**MGI:1918234 Ester hydrolase C11orf54 homolog, Mus musculus**

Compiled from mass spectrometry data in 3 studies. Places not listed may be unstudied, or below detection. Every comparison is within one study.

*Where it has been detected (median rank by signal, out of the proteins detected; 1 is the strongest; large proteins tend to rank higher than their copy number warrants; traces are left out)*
  quadriceps muscle: rank 1100 of 3100 (1 study)
  pancreatic epithelial cells: rank 1800 of 5400 (1 study)
  cultured hippocampal neurons: rank 2800 of 4400 (1 study)